**RNA-splicing ligase RtcB homolog (RTCB), Cricetulus griseus [A0A061IPK2]**

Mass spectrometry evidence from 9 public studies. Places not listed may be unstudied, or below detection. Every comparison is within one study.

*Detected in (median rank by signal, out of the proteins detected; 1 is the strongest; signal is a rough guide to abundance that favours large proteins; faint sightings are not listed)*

  CHO-K1GS cells	rank 330 of 4700 (1 study)
  CHO cells	rank 160 of 1100 (1 study)
  CHO-K1 cells	rank 270 of 3000 (5 studies, 92 to 380)
  V79 cells	rank 300 of 2200 (1 study)

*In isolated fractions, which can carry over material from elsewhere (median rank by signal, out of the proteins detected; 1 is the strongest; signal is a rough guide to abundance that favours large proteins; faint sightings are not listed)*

  CHO cells, subcellular fractions pooled	rank 310 of 4600 (1 study)
  CHO cells, culture medium	rank 370 of 1400 (1 study)

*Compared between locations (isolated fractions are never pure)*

  Cricetulus griseus CHO-K1 cells; small extracellular vesicles vs soluble host cell protein, late death phase: quantified only in EV late death (n=2)